Rattus norvegicus Guided entry of tail-anchored proteins factor 1 (Get1)

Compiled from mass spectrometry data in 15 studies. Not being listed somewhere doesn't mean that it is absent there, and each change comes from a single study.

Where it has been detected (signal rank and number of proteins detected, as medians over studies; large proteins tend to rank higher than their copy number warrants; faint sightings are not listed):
INS-1E cells; rank 2500 of 10000 (1 study)
oligodendrocyte precursor cells; rank 1600 of 3400 (1 study)
cortical neurons; rank 2100 of 3300 (2 studies, 1200 to 2900)
INS-1 832/13 cells; rank 2200 of 3200 (1 study)
hippocampus; rank 3200 of 6800 (4 studies, 2500 to 3600)
spinal cord; rank 3300 of 5700 (2 studies, 2300 to 4300)
medial amygdala; rank 3000 of 4500 (1 study)
glomerulus; rank 4100 of 6200 (1 study)
neurointermediate lobe of pituitary; rank 5300 of 7800 (1 study)

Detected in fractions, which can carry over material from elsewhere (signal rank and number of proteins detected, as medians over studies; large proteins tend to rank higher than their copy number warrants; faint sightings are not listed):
INS-1E cells, membranes; rank 1100 of 9300 (1 study)

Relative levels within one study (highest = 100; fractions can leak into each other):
fractions of INS-1E cells: membranes 100, whole 33, nucleus 14

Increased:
1 day of differentiation vs undifferentiated myoblasts [membrane-enriched fraction of rat L6 myoblast cell line differentiated into myotubes]: 1.4x (n=3)
3 days of differentiation vs undifferentiated myoblasts [membrane-enriched fraction of rat L6 myoblast cell line differentiated into myotubes]: 1.5x (n=3)
7-day myotubes vs undifferentiated myoblasts [membrane-enriched fraction of rat L6 myoblast cell line differentiated into myotubes]: 1.4x (n=3)

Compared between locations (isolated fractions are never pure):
membrane fraction vs total lysate [Rattus norvegicus INS-1E cells]: 2.3x higher (n=3)
nucleus vs total lysate [Rattus norvegicus INS-1E cells]: 2.4x lower (n=3)